## 26S proteasome non-ATPase regulatory subunit 8 (Rpn12) in Drosophila melanogaster

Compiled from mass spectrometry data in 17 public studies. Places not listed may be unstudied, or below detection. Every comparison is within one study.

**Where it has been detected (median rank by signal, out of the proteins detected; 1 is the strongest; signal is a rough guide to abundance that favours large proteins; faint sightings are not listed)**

  S2R+ cells  rank 400 of 4200 (1 study)
  prepupa  rank 800 of 6900 (1 study)
  head  rank 760 of 5300 (3 studies, 460 to 1700)
  whole body  rank 890 of 4900 (2 studies, 820 to 950)
  larva  rank 1100 of 5100 (2 studies, 1000 to 1200)
  S2 cells (Drosophila melanogaster with Cricket paralysis virus)  rank 590 of 1400 (1 study)
  S2 cells  rank 650 of 1400 (1 study)
  midgut  rank 680 of 1400 (3 studies, 600 to 690)
  embryo  rank 870 of 1600 (1 study)
  flight muscle  rank 1100 of 2200 (1 study)
  testis  rank 2000 of 5700 (1 study)

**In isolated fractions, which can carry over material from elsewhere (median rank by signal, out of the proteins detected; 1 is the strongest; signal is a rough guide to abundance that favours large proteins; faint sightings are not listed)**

  L2-4 cells, cytoplasm  rank 330 of 3300 (1 study)
  L2-4 cells, membranes  rank 440 of 3900 (1 study)
  L2-4 cells, soluble nuclear extract  rank 600 of 3800 (1 study)
  Kc167 cells, nucleus  rank 700 of 3600 (1 study)
  L2-4 cells, chromatin  rank 870 of 3400 (1 study)

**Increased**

  salm knockdown vs wild type [indirect flight muscles of adult Drosophila melanogaster]: 1.9× (n=2)